# Phosphotyrosine

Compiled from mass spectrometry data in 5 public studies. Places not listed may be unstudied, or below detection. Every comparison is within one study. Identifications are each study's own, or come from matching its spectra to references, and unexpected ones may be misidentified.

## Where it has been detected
blood plasma (Homo sapiens) [1 study]
blood plasma (Mus musculus) [1 study]
cecal contents (Mus musculus) [1 study]
heart (Mus musculus) [1 study]
hippocampus (Mus musculus) [1 study]
hypothalamus (Mus musculus) [1 study]
medulla (Mus musculus) [1 study]
midbrain (Mus musculus) [1 study]
olfactory bulb (Mus musculus) [1 study]
pons (Mus musculus) [1 study]
thalamus (Mus musculus) [1 study]
basal ganglia (Mus musculus) [1 study]